Nmrk1 Nicotinamide riboside kinase 1 in Mus musculus

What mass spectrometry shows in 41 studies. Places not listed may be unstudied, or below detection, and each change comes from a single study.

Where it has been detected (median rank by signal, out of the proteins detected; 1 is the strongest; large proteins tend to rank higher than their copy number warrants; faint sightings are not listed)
• kidney glomerulus  no. 3200 of 8800 (1 study)
• kidney tubules  no. 3100 of 6100 (2 studies, 2900 to 3300)
• liver  no. 3200 of 5700 (24 studies, middle half 2900 to 3800)
• kidney  no. 3600 of 5900 (10 studies, middle half 2900 to 3600)

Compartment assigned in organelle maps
• cytoplasm  liver

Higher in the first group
• splenic CD23+ B cells from mice, purified and stimulated in vitro | TLR9 ligand added vs none, in Rock1 knockout B cells stimulated with anti-IgM and anti-CD40 | 1.3x (n=4)
• single pre-implantation mouse embryos | mTOR inhibitor (5 days) vs normal E4.5 | 2.4x (n=4)
• single pre-implantation mouse embryos | FOXO inhibitor vs none, both under mTOR inhibitor for 5 days | 1.7x (n=4)
• single pre-implantation mouse embryos | FOXO inhibitor vs none, both with L-carnitine under mTOR inhibitor for 5 days | 2.2x (n=5)
• mouse EPP2 pancreatic cancer cells with doxycycline-induced Cas9 | Elp3 knockout vs control, both with 50 nM rapamycin | 1.6x (n=5)
• kidney of C57BL/6J mice | 4 weeks vs 1 week of age | 2.4x (n=10)
• oocytes isolated from mouse ovaries | postnatal day 5 vs day 2 | quantified only in P5 (n=6)
• oocytes isolated from mouse ovaries | postnatal day 15 vs day 10 | 3.1x (n=6)
• oocytes isolated from mouse ovaries | postnatal day 21 vs day 15 | 1.8x (n=6)

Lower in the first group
• membrane fraction of bone marrow cells from INR leukemic mice co-cultured with bone marrow endothelial cells | Compound 27 Elovl1 inhibitor (7 days) vs vehicle | 2.9x (n=3)
• kidney of male mice | ischemia-reperfusion injury vs sham, both on control diet | 1.7x (n=3)
• kidney of male mice | ischemia-reperfusion injury vs sham, both on methionine-deprived diet | 1.6x (n=3)
• liver of mice | liver-specific Lonp1 knockout vs wild type | 1.6x (n=3)